## Mycobacterium tuberculosis chp2 Diacyltrehalose acyltransferase Chp2 [O50440]

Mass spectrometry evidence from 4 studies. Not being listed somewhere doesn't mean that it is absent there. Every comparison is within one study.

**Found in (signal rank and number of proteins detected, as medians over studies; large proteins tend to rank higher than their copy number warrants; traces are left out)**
- cultured cells  rank 1100 of 2000 (3 studies, 670 to 1500)

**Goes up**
- acid stress pH 4.5 vs pH 6.5 [cell lysate of Mycobacterium tuberculosis clinical isolate S169 cultures]: 2.1-fold (n=3)

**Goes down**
- heme vs ferric citrate as sole iron source, in wild type [Mycobacterium tuberculosis wild-type cultures]: 5.6-fold (n=4)